**NVIE_028640 – Methylmalonyl-CoA mutase, small subunit, C-terminus, Nitrososphaera viennensis**

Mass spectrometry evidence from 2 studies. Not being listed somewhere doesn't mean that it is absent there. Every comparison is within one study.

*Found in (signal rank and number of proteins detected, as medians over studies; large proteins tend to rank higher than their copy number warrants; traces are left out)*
- cultured cells [#300 of 1100 (2 studies, 270 to 320)]

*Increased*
- Nitrososphaera viennensis strain EN76 cultures | 0.1 mM vs 2 mM inorganic carbon, with catalase | 2.4x (n=9)
- Nitrososphaera viennensis strain EN76 cultures | 0 mM vs 0.25 mM inorganic carbon, with pyruvate | 2.2x (n=5)
- Nitrososphaera viennensis strain EN76 cultures | 0.1 mM vs 0.25 mM inorganic carbon, with pyruvate | 2.2x (n=5)